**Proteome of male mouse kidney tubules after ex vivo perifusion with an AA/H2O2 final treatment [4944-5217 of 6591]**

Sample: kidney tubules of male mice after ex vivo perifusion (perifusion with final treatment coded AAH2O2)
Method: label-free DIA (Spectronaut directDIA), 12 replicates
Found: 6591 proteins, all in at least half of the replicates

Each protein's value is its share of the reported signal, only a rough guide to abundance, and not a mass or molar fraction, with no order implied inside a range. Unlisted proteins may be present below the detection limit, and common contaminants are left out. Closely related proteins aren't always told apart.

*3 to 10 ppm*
gene	accession	protein name
Abhd14a	Q922Q6	Protein ABHD14A
Abr	Q5SSL4	Active breakpoint cluster region-related protein
Adam9	Q61072	Disintegrin and metalloproteinase domain-containing protein 9
Adpgk	Q8VDL4	ADP-dependent glucokinase
Akap10	O88845	A-kinase anchor protein 10, mitochondrial
Akt1s1	Q9D1F4	Proline-rich AKT1 substrate 1
Alg1	Q921Q3	Chitobiosyldiphosphodolichol beta-mannosyltransferase
Ampd2	Q9DBT5	AMP deaminase 2
Ank2	Q8C8R3	Ankyrin-2
Ankrd27	Q3UMR0	Ankyrin repeat domain-containing protein 27
Ankrd44	B2RXR6	Serine/threonine-protein phosphatase 6 regulatory ankyrin repeat subunit B
Anks3	Q9CZK6	Ankyrin repeat and SAM domain-containing protein 3
Aoc3	O70423	Amine oxidase [copper-containing] 3
Arid2	E9Q7E2	AT-rich interactive domain-containing protein 2
Arih2	Q9Z1K6	E3 ubiquitin-protein ligase ARIH2
Ark2n	Q8BH50	Protein ARK2N
Arl10	Q9QXJ4	ADP-ribosylation factor-like protein 10
Ascc1	Q9D8Z1	Activating signal cointegrator 1 complex subunit 1
Asrgl1	Q8C0M9	Isoaspartyl peptidase/L-asparaginase
Atp2c1	Q80XR2	Calcium-transporting ATPase type 2C member 1
B9d2	Q3UK10	B9 domain-containing protein 2
Bag3	Q9JLV1	BAG family molecular chaperone regulator 3
Bap1	Q99PU7	Ubiquitin carboxyl-terminal hydrolase BAP1
Basp1	Q91XV3	Brain acid soluble protein 1
Bbs4	Q8C1Z7	BBSome complex member BBS4
BC034090	A0A087WP46	cDNA sequence BC034090
Bcas3	Q8CCN5	BCAS3 microtubule associated cell migration factor
Bcl2l2	P70345	Bcl-2-like protein 2
Bltp3b	A2RSJ4	Bridge-like lipid transfer protein family member 3B
Braf	P28028	Serine/threonine-protein kinase B-raf
Brd1	G5E8P1	Bromodomain-containing protein 1
Bysl	O54825	Bystin
Capn7	Q9R1S8	Calpain-7
Ccdc9	Q8VC31	Coiled-coil domain-containing protein 9
Ccnk	O88874	Cyclin-K
Cdk6	Q64261	Cyclin-dependent kinase 6
Cdkal1	Q91WE6	Threonylcarbamoyladenosine tRNA methylthiotransferase
Cds2	Q99L43	Phosphatidate cytidylyltransferase 2
Ceacam1	P31809	Cell adhesion molecule CEACAM1
Chac2	Q9CQG1	Putative glutathione-specific gamma-glutamylcyclotransferase 2
Chkb	O55229	Choline/ethanolamine kinase
Ciao2a	Q9DCL2	Cytosolic iron-sulfur assembly component 2A
Cmip	Q9D486	C-Maf-inducing protein
Cmtr1	Q9DBC3	Cap-specific mRNA (nucleoside-2'-O-)-methyltransferase 1
Cnksr3	Q8BMA3	Connector enhancer of kinase suppressor of ras 3
Cog7	Q3UM29	Conserved oligomeric Golgi complex subunit 7
Cops7b	Q8BV13	COP9 signalosome complex subunit 7b
Cspg4	Q8VHY0	Chondroitin sulfate proteoglycan 4
Cst6	Q9D1B1	Cystatin E/M
Cstf2t	Q8C7E9	Cleavage stimulation factor subunit 2 tau variant
Ctdp1	Q7TSG2	RNA polymerase II subunit A C-terminal domain phosphatase
Ctdspl2	Q8BG15	CTD small phosphatase-like protein 2
Ctnnal1	O88327	Alpha-catulin
Ctu2	Q3U308	Cytoplasmic tRNA 2-thiolation protein 2
Cwc15	Q9JHS9	Spliceosome-associated protein CWC15 homolog
Cybc1	Q3TYS2	Cytochrome b-245 chaperone 1
D3Ertd751e	Q8BGN2	UPF0462 protein C4orf33 homolog
Dbr1	Q923B1	Lariat debranching enzyme
Ddx20	Q9JJY4	Probable ATP-dependent RNA helicase DDX20
Ddx27	Q921N6	Probable ATP-dependent RNA helicase DDX27
Derpc	P0CG14	Decreased expression in renal and prostate cancer protein
Dgkz	Q80UP3	Diacylglycerol kinase zeta
Dipk1a	Q9D6I7	Divergent protein kinase domain 1A
Dis3	Q9CSH3	Exosome complex exonuclease RRP44
Dnah9	B1AR51	Dynein, axonemal, heavy chain 9
Dnajc22	Q8CHS2	DnaJ homolog subfamily C member 22
Dnajc30	P59041	DnaJ homolog subfamily C member 30, mitochondrial
Dnajc9	Q91WN1	DnaJ homolog subfamily C member 9
Dock4	P59764	Dedicator of cytokinesis protein 4
Dph7	Q9CYU6	Diphthine methyltransferase
Ebag9	Q9D0V7	Receptor-binding cancer antigen expressed on SiSo cells
Eed	Q921E6	Polycomb protein EED
Eif2ak2	Q03963	Interferon-induced, double-stranded RNA-activated protein kinase
Eif3m	Q99JX4	Eukaryotic translation initiation factor 3 subunit M
Eloa	Q8CB77	Elongin-A
Eng	Q63961	Endoglin
Evc	P57680	EvC complex member EVC
Exd2	Q8VEG4	Exonuclease 3'-5' domain-containing protein 2
Fads1	Q920L1	Acyl-CoA (8-3)-desaturase
Fam114a2	Q8VE88	Protein FAM114A2
Fastkd5	Q7TMV3	FAST kinase domain-containing protein 5, mitochondrial
Fhip2a	Q8CDM8	FHF complex subunit HOOK interacting protein 2A
Gc	P21614	Vitamin D-binding protein
Gdpgp1	Q3TLS3	GDP-D-glucose phosphorylase 1
Gemin5	Q8BX17	Gem-associated protein 5
Ggh	Q9Z0L8	Gamma-glutamyl hydrolase
Git1	Q68FF6	ARF GTPase-activating protein GIT1
Gna12	P27600	Guanine nucleotide-binding protein subunit alpha-12
Golga3	P55937	Golgin subfamily A member 3
Golph3l	Q8R088	Golgi phosphoprotein 3-like
Gprin3	Q8BWS5	G protein-regulated inducer of neurite outgrowth 3
H2-Q10	P01898	H-2 class I histocompatibility antigen, Q10 alpha chain
Heatr3	Q8BQM4	HEAT repeat-containing protein 3
Hps5	P59438	BLOC-2 complex member HPS5
Hs2st1	Q8R3H7	Heparan sulfate 2-O-sulfotransferase 1
Hspa12b	Q9CZJ2	Heat shock 70 kDa protein 12B
Ifih1	Q8R5F7	Interferon-induced helicase C domain-containing protein 1
Ift172	Q6VH22	Intraflagellar transport protein 172 homolog
Ift43	Q9DA69	Intraflagellar transport protein 43 homolog
Inppl1	Q6P549	Phosphatidylinositol 3,4,5-trisphosphate 5-phosphatase 2
Ints7	Q7TQK1	Integrator complex subunit 7
Ireb2	Q811J3	Iron-responsive element-binding protein 2
Irf2bp1	Q8R3Y8	Interferon regulatory factor 2-binding protein 1
Jak1	P52332	Tyrosine-protein kinase JAK1
Kank2	Q8BX02	KN motif and ankyrin repeat domain-containing protein 2
Kbtbd11	Q8BNW9	Kelch repeat and BTB domain-containing protein 11
Kif16b	B1AVY7	Kinesin-like protein KIF16B
Kpna2	P52293	Importin subunit alpha-1
Krcc1	Q99JT5	Lysine-rich coiled-coil protein 1
Lgalsl	Q8VED9	Galectin-related protein
Lgr4	A2ARI4	Leucine-rich repeat-containing G-protein coupled receptor 4
Lpin1	Q91ZP3	Phosphatidate phosphatase LPIN1
Lrrc8c	Q8R502	Volume-regulated anion channel subunit LRRC8C
Lsm14a	Q8K2F8	Protein LSM14 homolog A
Ltn1	Q6A009	E3 ubiquitin-protein ligase listerin
Maea	Q4VC33	E3 ubiquitin-protein transferase MAEA
Man2a2	Q8BRK9	Alpha-mannosidase 2x
Map3k15	A2AQW0	Mitogen-activated protein kinase kinase kinase 15
Mapkap1	Q8BKH7	Target of rapamycin complex 2 subunit MAPKAP1
Mcl1	P97287	Induced myeloid leukemia cell differentiation protein Mcl-1 homolog
Mcm3ap	Q9WUU9	Germinal-center associated nuclear protein
Mcm5	P49718	DNA replication licensing factor MCM5
Mcm6	P97311	DNA replication licensing factor MCM6
Mindy3	Q9CV28	Ubiquitin carboxyl-terminal hydrolase MINDY-3
Misp	Q9D279	Mitotic interactor and substrate of PLK1
Mlst8	Q9DCJ1	Target of rapamycin complex subunit LST8
Mocs2	Q9Z223	Molybdopterin synthase catalytic subunit
Mtatp6	P00848	ATP synthase F(0) complex subunit a
Mtg2	A2AFK4	Mitochondrial ribosome associated GTPase 2
Mtmr6	Q8VE11	Phosphatidylinositol-3,5-bisphosphate 3-phosphatase MTMR6
Mtr	A6H5Y3	Methionine synthase
Nacc2	Q9DCM7	Nucleus accumbens-associated protein 2
Ndst1	Q3UHN9	Bifunctional heparan sulfate N-deacetylase/N-sulfotransferase 1
Nelfe	P19426	Negative elongation factor E
Nf1	Q04690	Neurofibromin
Nfx1	B1AY10	Transcriptional repressor NF-X1
Nme4	Q9WV84	Nucleoside diphosphate kinase, mitochondrial
Nol6	Q8R5K4	Nucleolar protein 6
Nosip	Q9D6T0	Nitric oxide synthase-interacting protein
Nr2f2	P43135	COUP transcription factor 2
Nr2f6	P43136	Nuclear receptor subfamily 2 group F member 6
Nr3c1	P06537	Glucocorticoid receptor
Nrbp1	Q99J45	Nuclear receptor-binding protein
Nrbp2	Q91V36	Nuclear receptor-binding protein 2
Osbpl2	Q8BX94	Oxysterol-binding protein-related protein 2
Otud7b	B2RUR8	OTU domain-containing protein 7B
Pank2	Q7M753	Pantothenate kinase 2, mitochondrial
Pcmtd2	Q8BHD8	Protein-L-isoaspartate O-methyltransferase domain-containing protein 2
Pcyox1l	Q8C7K6	Prenylcysteine oxidase 1-like
Pde4c	Q3UEI1	3',5'-cyclic-AMP phosphodiesterase 4C
Pde4dip	Q80YT7	Myomegalin
Pgap6	Q9ESN3	Post-GPI attachment to proteins factor 6
Phf10	Q9D8M7	PHD finger protein 10
Phkb	Q7TSH2	Phosphorylase b kinase regulatory subunit beta
Pkp3	Q9QY23	Plakophilin-3
Plekha1	Q8BUL6	Pleckstrin homology domain-containing family A member 1
Plekhg5	Q66T02	Pleckstrin homology domain-containing family G member 5
Polrmt	Q8BKF1	DNA-directed RNA polymerase, mitochondrial
Pomgnt1	Q91X88	Protein O-linked-mannose beta-1,2-N-acetylglucosaminyltransferase 1
Pomt1	Q8R2R1	Protein O-mannosyl-transferase 1
Pomt2	Q8BGQ4	Protein O-mannosyl-transferase 2
Ppie	Q9QZH3	Peptidyl-prolyl cis-trans isomerase E
Ppil2	Q9D787	RING-type E3 ubiquitin-protein ligase PPIL2
Ppl	Q9R269	Periplakin
Ppp1r16b	Q8VHQ3	Protein phosphatase 1 regulatory inhibitor subunit 16B
Ppp4r1	Q8K2V1	Serine/threonine-protein phosphatase 4 regulatory subunit 1
Prorsd1	Q9D820	Prolyl-tRNA synthetase associated domain-containing protein 1
Prpf39	Q8K2Z2	Pre-mRNA-processing factor 39
Prr5	Q812A5	Proline-rich protein 5
Ptpn14	Q62130	Tyrosine-protein phosphatase non-receptor type 14
Ptprj	Q64455	Receptor-type tyrosine-protein phosphatase eta
Ptpro	E9Q612	Receptor-type tyrosine-protein phosphatase O
Pus7	Q91VU7	Pseudouridylate synthase 7 homolog
Pycard	Q9EPB4	Apoptosis-associated speck-like protein containing a CARD
Q8K039	Q8K039	Uncharacterized protein KIAA1143 homolog
Rab3a	P63011	Ras-related protein Rab-3A
Rab43	Q8CG50	Ras-related protein Rab-43
Raf1	Q99N57	RAF proto-oncogene serine/threonine-protein kinase
Ranbp10	Q6VN19	Ran-binding protein 10
Rbck1	Q9WUB0	RanBP-type and C3HC4-type zinc finger-containing protein 1
Rcor1	Q8CFE3	REST corepressor 1
Rfc5	Q9D0F6	Replication factor C subunit 5
Rfx1	P48377	MHC class II regulatory factor RFX1
Rilp	Q5ND29	Rab-interacting lysosomal protein
Rilpl1	Q9JJC6	RILP-like protein 1
Rilpl2	Q99LE1	RILP-like protein 2
Ripor1	Q68FE6	Rho family-interacting cell polarization regulator 1
Rnf13	O54965	E3 ubiquitin-protein ligase RNF13
Rnf214	Q8BFU3	RING finger protein 214
Rpia	P47968	Ribose-5-phosphate isomerase
Rpp40	Q8R1F9	Ribonuclease P protein subunit p40
Rprd2	Q6NXI6	Regulation of nuclear pre-mRNA domain-containing protein 2
Rptor	Q8K4Q0	Regulatory-associated protein of mTOR
Rrm1	P07742	Ribonucleoside-diphosphate reductase large subunit
Rspry1	Q8BVR6	RING finger and SPRY domain-containing protein 1
Rusf1	Q91W34	RUS family member 1
Samd4b	Q80XS6	Protein Smaug homolog 2
Sdc4	O35988	Syndecan-4
Sde2	Q8K1J5	Splicing regulator SDE2
Serpinb8	O08800	Serpin B8
Setd1a	E9PYH6	Histone-lysine N-methyltransferase SETD1A
Sh2b1	Q91ZM2	SH2B adapter protein 1
Sh3gl2	Q62420	Endophilin-A1
Shroom2	A2ALU4	Protein Shroom2
Sidt2	Q8CIF6	SID1 transmembrane family member 2
Slc2a9	Q3T9X0	Solute carrier family 2, facilitated glucose transporter member 9
Slc44a3	Q921V7	Choline transporter-like protein 3
Slc6a9	P28571	Sodium- and chloride-dependent glycine transporter 1
Slc7a5	Q9Z127	Large neutral amino acids transporter small subunit 1
Smad3	Q8BUN5	Mothers against decapentaplegic homolog 3
Smap	Q9R0P4	Small acidic protein
Smarcd1	Q61466	SWI/SNF-related matrix-associated actin-dependent regulator of chromatin subfamily D member 1
Smarcd3	Q6P9Z1	SWI/SNF-related matrix-associated actin-dependent regulator of chromatin subfamily D member 3
Smim24	Q0VG18	Small integral membrane protein 24
Smpd1	Q04519	Sphingomyelin phosphodiesterase
Smtn	Q921U8	Smoothelin
Sncg	Q9Z0F7	Gamma-synuclein
Sphk2	Q9JIA7	Sphingosine kinase 2
Srgap1	Q91Z69	SLIT-ROBO Rho GTPase-activating protein 1
Stam	P70297	Signal transducing adapter molecule 1
Steep1	Q8VDP2	STING ER exit protein
Stim2	P83093	Stromal interaction molecule 2
Stk3	Q9JI10	Serine/threonine-protein kinase 3
Strn4	P58404	Striatin-4
Stxbp6	Q8R3T5	Syntaxin-binding protein 6
Sv2a	Q9JIS5	Synaptic vesicle glycoprotein 2A
Tanc1	Q0VGY8	Protein TANC1
Taok1	Q5F2E8	Serine/threonine-protein kinase TAO1
Taok3	Q8BYC6	Serine/threonine-protein kinase TAO3
Tdrd3	Q91W18	Tudor domain-containing protein 3
Terf2ip	Q91VL8	Telomeric repeat-binding factor 2-interacting protein 1
Tex2	Q6ZPJ0	Testis-expressed protein 2
Tfb2m	Q3TL26	Dimethyladenosine transferase 2, mitochondrial
Tfcp2	Q9ERA0	Alpha-globin transcription factor CP2
Tfeb	Q9R210	Transcription factor EB
Tgfbr1	Q64729	TGF-beta receptor type-1
Thnsl1	Q8BH55	Threonine synthase-like 1
Thoc2	B1AZI6	THO complex subunit 2
Thoc3	Q8VE80	THO complex subunit 3
Thyn1	Q91YJ3	Thymocyte nuclear protein 1
Tmem176a	Q9DCS1	Transmembrane protein 176A
Tmem63a	Q91YT8	Mechanosensitive cation channel TMEM63A
Tmem87b	Q8BKU8	Transmembrane protein 87B
Tom1l1	Q923U0	TOM1-like protein 1
Top1mt	Q8R4U6	DNA topoisomerase I, mitochondrial
Trim7	Q923T7	E3 ubiquitin-protein ligase TRIM7
Trmt2a	Q8BNV1	tRNA (uracil-5-)-methyltransferase homolog A
Txlna	Q6PAM1	Alpha-taxilin
Ubap2	Q91VX2	Ubiquitin-associated protein 2
Ube2b	P63147	Ubiquitin-conjugating enzyme E2 B
Ube2e2	Q91W82	Ubiquitin-conjugating enzyme E2 E2
Ube2g1	P62254	Ubiquitin-conjugating enzyme E2 G1
Ube3b	Q9ES34	Ubiquitin-protein ligase E3B
Ubp1	Q811S7	Upstream-binding protein 1
Ubqln4	Q99NB8	Ubiquilin-4
Ubr2	Q6WKZ8	E3 ubiquitin-protein ligase UBR2
Upf2	A2AT37	Regulator of nonsense transcripts 2
Usp12	Q9D9M2	Ubiquitin carboxyl-terminal hydrolase 12
Utp6	Q8VCY6	U3 small nucleolar RNA-associated protein 6 homolog
Vldlr	P98156	Very low-density lipoprotein receptor
Vps39	Q8R5L3	Vam6/Vps39-like protein
Vrk3	Q8K3G5	Serine/threonine-protein kinase VRK3
Vwa1	Q8R2Z5	von Willebrand factor A domain-containing protein 1
Wdr24	Q8CFJ9	GATOR2 complex protein WDR24
Wwc2	Q6NXJ0	Protein WWC2
Xpr1	Q9Z0U0	Solute carrier family 53 member 1
Xrcc4	Q924T3	DNA repair protein XRCC4
Xrn1	P97789	5'-3' exoribonuclease 1
Zc3h7a	E9PWW6	Zinc finger CCCH type containing 7 A
Zc3hav1	Q3UPF5	Zinc finger CCCH-type antiviral protein 1
Zdhhc6	Q9CPV7	Palmitoyltransferase ZDHHC6
Zfand6	Q9DCH6	AN1-type zinc finger protein 6
Znf598	Q80YR4	E3 ubiquitin-protein ligase ZNF598
Zng1	Q8VEH6	Zinc-regulated GTPase metalloprotein activator 1